# SUPT5H Transcription elongation factor SPT5, Bos taurus

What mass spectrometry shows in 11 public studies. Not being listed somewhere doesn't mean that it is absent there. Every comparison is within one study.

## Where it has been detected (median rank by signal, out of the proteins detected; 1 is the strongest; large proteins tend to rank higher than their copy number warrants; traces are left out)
endometrial epithelial cells; #460 of 1700 (1 study)
peripheral blood lymphocytes; #620 of 1900 (1 study)
blastocyst; #700 of 2200 (2 studies, 680 to 710)
MDBK cells; #940 of 3100 (1 study)
MDBK cells (Bos taurus with Caprine alphaherpesvirus 1); #950 of 3100 (1 study)
testis; #1900 of 4400 (1 study)
anterior pituitary; #1900 of 3800 (1 study)
rumen epithelium; #2000 of 3000 (1 study)
granulosa cells; #2600 of 4100 (1 study)
myoblasts; #2800 of 4800 (1 study)

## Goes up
blastocyst vs 8-12 cell stage, in pools of 4 in vivo-developed embryos from Holstein donor cows: 14-fold (n=4)